# Bos taurus PPP4C Serine/threonine-protein phosphatase 4 catalytic subunit

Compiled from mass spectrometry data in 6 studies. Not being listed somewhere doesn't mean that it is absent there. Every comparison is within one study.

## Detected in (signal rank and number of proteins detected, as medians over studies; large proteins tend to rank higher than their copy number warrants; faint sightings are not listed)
- sperm  rank 1200 of 2500 (1 study)
- submandibular gland  rank 1600 of 3100 (1 study)
- MDBK cells  rank 1800 of 3100 (1 study)
- MDBK cells (Bos taurus with Caprine alphaherpesvirus 1)  rank 1800 of 3100 (1 study)
- myoblasts  rank 2700 of 4800 (1 study)
- granulosa cells  rank 2700 of 4100 (1 study)
- kidney  rank 3400 of 5200 (1 study)